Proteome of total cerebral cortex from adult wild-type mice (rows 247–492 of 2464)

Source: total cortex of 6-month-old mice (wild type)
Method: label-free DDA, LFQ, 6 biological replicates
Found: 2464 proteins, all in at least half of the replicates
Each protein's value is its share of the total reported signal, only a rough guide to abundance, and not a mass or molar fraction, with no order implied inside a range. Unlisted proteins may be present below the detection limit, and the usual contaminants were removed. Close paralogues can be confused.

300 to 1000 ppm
AP2-associated protein kinase 1 (Aak1) [Q3UHJ0]
Alanine--tRNA ligase, cytoplasmic (Aars1) [Q8BGQ7]
ATP-citrate synthase (Acly) [Q91V92]
Cytosolic acyl coenzyme A thioester hydrolase (Acot7) [Q91V12]
Actin, alpha cardiac muscle 1 (Actc1/Acta1) [P68033]
Actin-related protein 2 (Actr2) [P61161]
Beta-adducin (Add2) [Q9QYB8]
Adenylate kinase isoenzyme 1 (Ak1) [Q9R0Y5]
A-kinase anchor protein 5 (Akap5) [D3YVF0]
Aldo-keto reductase family 1 member A1 (Akr1a1) [Q9JII6]
Cytosolic 10-formyltetrahydrofolate dehydrogenase (Aldh1l1) [Q8R0Y6]
Aldehyde dehydrogenase, mitochondrial (Aldh2) [P47738]
Succinate-semialdehyde dehydrogenase, mitochondrial (Aldh5a1) [Q8BWF0]
Methylmalonate-semialdehyde/malonate-semialdehyde dehydrogenase [acylating], mitochondrial (Aldh6a1) [Q9EQ20]
Annexin A5 (Anxa5) [P48036]
Annexin A6 (Anxa6) [P14824]
AP-1 complex subunit beta-1 (Ap1b1) [O35643]
Actin-related protein 2/3 complex subunit 1A (Arpc1a) [Q9R0Q6]
ATP synthase F(1) complex subunit gamma, mitochondrial (Atp5f1c) [Q91VR2]
ATP synthase F(1) complex subunit delta, mitochondrial (Atp5f1d) [Q9D3D9]
ATP synthase F(0) complex subunit e, mitochondrial (Atp5me) [Q06185]
ATP synthase peripheral stalk subunit b, mitochondrial (Atp5pb) [Q9CQQ7]
V-type proton ATPase subunit D (Atp6v1d) [P57746]
BAR/IMD domain-containing adapter protein 2 (Baiap2) [Q8BKX1]
Brevican core protein (Bcan) [Q61361]
Breast carcinoma-amplified sequence 1 homolog (Bcas1) [Q80YN3]
Complement component 1 Q subcomponent-binding protein, mitochondrial (C1qbp) [O35658]
Voltage-dependent calcium channel subunit alpha-2/delta-1 (Cacna2d1) [O08532]
Cell adhesion molecule 2 (Cadm2) [Q8BLQ9]
Cell adhesion molecule 3 (Cadm3) [Q99N28]
Calbindin (Calb1) [P12658]
Calnexin (Canx) [P35564]
Adenylyl cyclase-associated protein 2 (Cap2) [Q9CYT6]
F-actin-capping protein subunit alpha-2 (Capza2) [P47754]
Carbonyl reductase [NADPH] 1 (Cbr1) [P48758]
T-complex protein 1 subunit beta (Cct2) [P80314]
T-complex protein 1 subunit gamma (Cct3) [P80318]
T-complex protein 1 subunit delta (Cct4) [P80315]
T-complex protein 1 subunit epsilon (Cct5) [P80316]
T-complex protein 1 subunit zeta (Cct6a) [P80317]
T-complex protein 1 subunit theta (Cct8) [P42932]
Cell division control protein 42 homolog (Cdc42) [P60766]
CDGSH iron-sulfur domain-containing protein 1 (Cisd1) [Q91WS0]
Clathrin light chain A (Clta) [O08585]
Clathrin light chain B (Cltb) [Q6IRU5]
CB1 cannabinoid receptor-interacting protein 1 (Cnrip1) [Q5M8N0]
Coronin-1A (Coro1a) [O89053]
Coronin-1C (Coro1c) [Q9WUM4]
Cytochrome c oxidase subunit 6B1 (Cox6b1) [P56391]
Cytochrome c oxidase subunit 6C (Cox6c) [Q9CPQ1]
Complexin-2 (Cplx2) [P84086]
Cysteine-rich protein 2 (Crip2) [Q9DCT8]
Casein kinase II subunit alpha (Csnk2a1) [Q60737]
Cysteine and glycine-rich protein 1 (Csrp1) [P97315]
C-terminal-binding protein 1 (Ctbp1) [O88712]
Catenin alpha-2 (Ctnna2) [Q61301]
Catenin beta-1 (Ctnnb1) [Q02248]
Cathepsin D (Ctsd) [P18242]
Src substrate cortactin (Cttn) [Q60598]
Cytochrome c1, heme protein, mitochondrial (Cyc1) [Q9D0M3]
Cytoplasmic FMR1-interacting protein 2 (Cyfip2) [Q5SQX6]
CYFIP-related Rac1 interactor B (Cyrib) [Q921M7]
Serine/threonine-protein kinase DCLK1 (Dclk1) [Q9JLM8]
Dynactin subunit 1 (Dctn1) [O08788]
Dynactin subunit 2 (Dctn2) [Q99KJ8]
Probable ATP-dependent RNA helicase DDX5 (Ddx5) [Q61656]
Disks large homolog 1 (Dlg1) [Q811D0]
Disks large homolog 2 (Dlg2) [Q91XM9]
Dihydrolipoyllysine-residue succinyltransferase component of 2-oxoglutarate dehydrogenase complex, mitochondrial (Dlst) [Q9D2G2]
DmX-like protein 2 (Dmxl2) [Q8BPN8]
Auxilin (Dnajc6) [Q80TZ3]
Dynamin-2 (Dnm2) [P39054]
Dynamin-3 (Dnm3) [Q8BZ98]
Dihydropyrimidinase-related protein 3 (Dpysl3) [Q62188]
Dihydropyrimidinase-related protein 4 (Dpysl4) [O35098]
Dihydropyrimidinase-related protein 5 (Dpysl5) [Q9EQF6]
Destrin (Dstn) [Q9R0P5]
Dynein light chain 2, cytoplasmic (Dynll2) [Q9D0M5]
Elongation factor 1-alpha 2 (Eef1a2) [P62631]
Elongation factor 1-beta (Eef1b) [O70251]
Elongation factor 1-gamma (Eef1g) [Q9D8N0]
EF-hand domain-containing protein D2 (Efhd2) [Q9D8Y0]
EH domain-containing protein 3 (Ehd3) [Q9QXY6]
Eukaryotic initiation factor 4A-II (Eif4a2) [P10630]
Band 4.1-like protein 1 (Epb41l1) [Q9Z2H5]
Fatty acid synthase (Fasn) [P19096]
Peptidyl-prolyl cis-trans isomerase FKBP1A (Fkbp1a) [P26883]
Flotillin-1 (Flot1) [O08917]
Fascin (Fscn1) [Q61553]
Ferritin heavy chain (Fth1) [P09528]
Glutamine amidotransferase-like class 1 domain-containing protein 3, mitochondrial (Gatd3) [Q9D172]
Glyoxalase domain-containing protein 4 (Glod4) [Q9CPV4]
Glutaminase kidney isoform, mitochondrial (Gls) [D3Z7P3]
Guanine nucleotide-binding protein G(i) subunit alpha-1 (Gnai1) [B2RSH2]
Guanine nucleotide-binding protein G(i) subunit alpha-2 (Gnai2) [P08752]
Guanine nucleotide-binding protein G(q) subunit alpha (Gnaq) [P21279]
Guanine nucleotide-binding protein G(z) subunit alpha (Gnaz) [O70443]
Glycerol-3-phosphate dehydrogenase, mitochondrial (Gpd2) [Q64521]
Gephyrin (Gphn) [Q8BUV3]
Neuronal membrane glycoprotein M6-b (Gpm6b) [P35803]
Metabotropic glycine receptor (Gpr158) [Q8C419]
Glutamate receptor 2 (Gria2) [P23819]
Glutathione S-transferase Mu 5 (Gstm5) [P48774]
Glutathione S-transferase P 1 (Gstp1/Gstp2) [P19157]
Histone H1.4 (H1-4) [P43274]
Trifunctional enzyme subunit alpha, mitochondrial (Hadha) [Q8BMS1]
Hepatoma-derived growth factor-related protein 3 (Hdgfl3) [Q9JMG7]
Adenosine 5'-monophosphoramidase HINT1 (Hint1) [P70349]
Heterogeneous nuclear ribonucleoprotein A1 (Hnrnpa1) [P49312]
Heterogeneous nuclear ribonucleoprotein D0 (Hnrnpd) [Q60668]
Heterogeneous nuclear ribonucleoprotein H2 (Hnrnph2) [P70333]
Heterogeneous nuclear ribonucleoprotein L (Hnrnpl) [Q8R081]
Heterogeneous nuclear ribonucleoprotein M (Hnrnpm) [Q9D0E1]
Heterogeneous nuclear ribonucleoprotein U (Hnrnpu) [Q8VEK3]
Homer protein homolog 1 (Homer1) [Q9Z2Y3]
Hippocalcin-like protein 4 (Hpcal4) [Q8BGZ1]
Hypoxanthine-guanine phosphoribosyltransferase (Hprt1) [P00493]
GTPase HRas (Hras) [Q61411]
Heat shock 70 kDa protein 4L (Hspa4l) [P48722]
Heat shock protein 105 kDa (Hsph1) [Q61699]
Isocitrate dehydrogenase [NAD] subunit gamma 1, mitochondrial (Idh3g) [P70404]
Immunoglobulin superfamily member 8 (Igsf8) [Q8R366]
Importin subunit beta-1 (Kpnb1) [P70168]
LIM and SH3 domain protein 1 (Lasp1) [Q61792]
Mitochondrial proton/calcium exchanger protein (Letm1) [Q9Z2I0]
Lamin-B1 (Lmnb1) [P14733]
Limbic system-associated membrane protein (Lsamp) [Q8BLK3]
Microtubule-actin cross-linking factor 1, isoforms 1/2/3/4 (Macf1) [Q9QXZ0]
Core histone macro-H2A.1 (Macroh2a1) [Q9QZQ8]
Myelin-associated glycoprotein (Mag) [P20917]
Microtubule-associated protein 1 light chain 3 alpha (Map1lc3a) [Q91VR7]
Dual specificity mitogen-activated protein kinase kinase 1 (Map2k1) [P31938]
Microtubule-associated protein RP/EB family member 3 (Mapre3) [Q6PER3]
Myristoylated alanine-rich C-kinase substrate (Marcks) [P26645]
Matrin-3 (Matr3) [Q8K310]
Macrophage migration inhibitory factor (Mif) [P34884]
MAGUK p55 subfamily member 2 (Mpp2) [Q9WV34]
ATP synthase F(0) complex subunit 8 (Mtatp8) [P03930]
Myotrophin (Mtpn) [P62774]
Myosin-9 (Myh9) [Q8VDD5]
Myosin light polypeptide 6 (Myl6) [Q60605]
Alpha-soluble NSF attachment protein (Napa) [Q9DB05]
Gamma-soluble NSF attachment protein (Napg) [Q9CWZ7]
Neurocalcin-delta (Ncald) [Q91X97]
Neurocan core protein (Ncan) [P55066]
Nck-associated protein 1 (Nckap1) [P28660]
Nucleolin (Ncl) [P09405]
NADH dehydrogenase [ubiquinone] 1 alpha subcomplex subunit 10, mitochondrial (Ndufa10) [Q99LC3]
NADH dehydrogenase [ubiquinone] 1 alpha subcomplex subunit 13 (Ndufa13) [Q9ERS2]
NADH dehydrogenase [ubiquinone] 1 alpha subcomplex subunit 5 (Ndufa5) [Q9CPP6]
NADH dehydrogenase [ubiquinone] 1 alpha subcomplex subunit 8 (Ndufa8) [Q9DCJ5]
NADH dehydrogenase [ubiquinone] 1 alpha subcomplex subunit 9, mitochondrial (Ndufa9) [Q9DC69]
NADH dehydrogenase [ubiquinone] 1 beta subcomplex subunit 10 (Ndufb10) [Q9DCS9]
NADH dehydrogenase [ubiquinone] 1 beta subcomplex subunit 8, mitochondrial (Ndufb8) [Q9D6J5]
NADH dehydrogenase [ubiquinone] 1 beta subcomplex subunit 9 (Ndufb9) [Q9CQJ8]
NADH dehydrogenase [ubiquinone] 1 subunit C2 (Ndufc2) [Q9CQ54]
NADH dehydrogenase [ubiquinone] iron-sulfur protein 2, mitochondrial (Ndufs2) [Q91WD5]
NADH dehydrogenase [ubiquinone] iron-sulfur protein 3, mitochondrial (Ndufs3) [Q9DCT2]
NADH dehydrogenase [ubiquinone] iron-sulfur protein 4, mitochondrial (Ndufs4) [Q9CXZ1]
NADH dehydrogenase [ubiquinone] iron-sulfur protein 6, mitochondrial (Ndufs6) [P52503]
NADH dehydrogenase [ubiquinone] flavoprotein 1, mitochondrial (Ndufv1) [Q91YT0]
NADH dehydrogenase [ubiquinone] flavoprotein 2, mitochondrial (Ndufv2) [Q9D6J6]
Protein NipSnap homolog 1 (Nipsnap1) [O55125]
Nucleophosmin (Npm1) [Q61937]
Neuronal cell adhesion molecule (Nrcam) [Q810U4]
Neurotrimin (Ntm) [Q99PJ0]
Ubiquitin thioesterase OTUB1 (Otub1) [Q7TQI3]
Oxidation resistance protein 1 (Oxr1) [Q4KMM3]
Protein disulfide-isomerase (P4hb) [P09103]
Serine/threonine-protein kinase PAK 1 (Pak1) [O88643]
Paralemmin-1 (Palm) [Q9Z0P4]
Parkinson disease protein 7 homolog (Park7) [Q99LX0]
Pyruvate carboxylase, mitochondrial (Pc) [Q05920]
Poly(rC)-binding protein 1 (Pcbp1) [P60335]
Protein piccolo (Pclo) [Q9QYX7]
Protein-L-isoaspartate(D-aspartate) O-methyltransferase (Pcmt1) [P23506]
Calmodulin regulator protein PCP4 (Pcp4) [P63054]
Pyruvate dehydrogenase protein X component, mitochondrial (Pdhx) [Q8BKZ9]
Pyridoxal kinase (Pdxk) [Q8K183]
Astrocytic phosphoprotein PEA-15 (Pea15) [Q62048]
Profilin-1 (Pfn1) [P62962]
Profilin-2 (Pfn2) [Q9JJV2]
Membrane-associated progesterone receptor component 1 (Pgrmc1) [O55022]
Prohibitin 1 (Phb1) [P67778]
PHD finger protein 24 (Phf24) [Q80TL4]
D-3-phosphoglycerate dehydrogenase (Phgdh) [Q61753]
Phytanoyl-CoA hydroxylase-interacting protein (Phyhip) [Q8K0S0]
Phytanoyl-CoA hydroxylase-interacting protein-like (Phyhipl) [Q8BGT8]
Phosphatidylinositol transfer protein alpha isoform (Pitpna) [P53810]
Inorganic pyrophosphatase (Ppa1) [Q9D819]
Serine/threonine-protein phosphatase PP1-beta catalytic subunit (Ppp1cb) [P62141]
Serine/threonine-protein phosphatase 2A catalytic subunit beta isoform (Ppp2cb) [P62715]
Serine/threonine-protein phosphatase 2A 55 kDa regulatory subunit B alpha isoform (Ppp2r2a) [Q6P1F6]
cAMP-dependent protein kinase type II-beta regulatory subunit (Prkar2b) [P31324]
Protein kinase C beta type (Prkcb) [P68404]
Protein kinase C gamma type (Prkcg) [P63318]
Phosphoserine aminotransferase (Psat1) [Q99K85]
PH and SEC7 domain-containing protein 3 (Psd3) [Q2PFD7]
Proteasome subunit alpha type-5 (Psma5) [Q9Z2U1]
Proteasome subunit alpha type-7 (Psma7) [Q9Z2U0]
Receptor-type tyrosine-protein phosphatase zeta (Ptprz1) [B9EKR1]
Transcriptional activator protein Pur-alpha (Pura) [P42669]
Parvalbumin alpha (Pvalb) [P32848]
Dihydropteridine reductase (Qdpr) [Q8BVI4]
Ras-related protein Rab-11B (Rab11b/Rab11a) [P46638]
Ras-related protein Rab-14 (Rab14) [Q91V41]
Ras-related protein Rab-2A (Rab2a) [P53994]
Ras-related protein Rab-3C (Rab3c) [P62823]
Ras-related protein Rab-6A (Rab6a) [P35279]
Ras-related protein Rab-7a (Rab7a) [P51150]
Ras-related C3 botulinum toxin substrate 1 (Rac1/Rac3) [P63001]
GTP-binding nuclear protein Ran (Ran/Rasl2-9) [P62827]
Ras-related protein Rap-1A (Rap1a) [P62835]
Rabphilin-3A (Rph3a) [P47708]
Large ribosomal subunit protein uL10 (Rplp0) [P14869]
Large ribosomal subunit protein P2 (Rplp2) [P99027]
Secernin-1 (Scrn1) [Q9CZC8]
Succinate dehydrogenase [ubiquinone] iron-sulfur subunit, mitochondrial (Sdhb) [Q9CQA3]
Septin-6 (Septin6) [Q9R1T4]
Septin-8 (Septin8) [Q8CHH9]
Splicing factor, proline- and glutamine-rich (Sfpq) [Q8VIJ6]
Sideroflexin-3 (Sfxn3) [Q91V61]
Endophilin-B2 (Sh3glb2) [Q8R3V5]
NAD-dependent protein deacetylase sirtuin-2 (Sirt2) [Q8VDQ8]
S-phase kinase-associated protein 1 (Skp1) [Q9WTX5]
Solute carrier family 12 member 5 (Slc12a5) [Q91V14]
Electrogenic sodium bicarbonate cotransporter 1 (Slc4a4) [O88343]
Sodium/calcium exchanger 2 (Slc8a2) [Q8K596]
SRC kinase signaling inhibitor 1 (Srcin1) [Q9QWI6]
Synaptic vesicle glycoprotein 2A (Sv2a) [Q9JIS5]
Synaptic vesicle glycoprotein 2B (Sv2b) [Q8BG39]
Ras/Rap GTPase-activating protein SynGAP (Syngap1) [F6SEU4]
Synaptopodin (Synpo) [Q8CC35]
Transaldolase (Taldo1) [Q93092]
T-complex protein 1 subunit alpha (Tcp1) [P11983]
Tropomodulin-2 (Tmod2) [Q9JKK7]
Mitochondrial import receptor subunit TOM70 (Tomm70) [Q9CZW5]
Translationally-controlled tumor protein (Tpt1) [P63028]
Thioredoxin (Txn) [P10639]
Cytochrome b-c1 complex subunit 7 (Uqcrb) [Q9D855]
Cytochrome b-c1 complex subunit Rieske, mitochondrial (Uqcrfs1) [Q9CR68]
Vesicle-associated membrane protein-associated protein A (Vapa) [Q9WV55]
Vesicle-associated membrane protein-associated protein B (Vapb) [Q9QY76]
Vimentin (Vim) [P20152]
Vacuolar protein sorting-associated protein 35 (Vps35) [Q9EQH3]
14-3-3 protein beta/alpha (Ywhab) [Q9CQV8]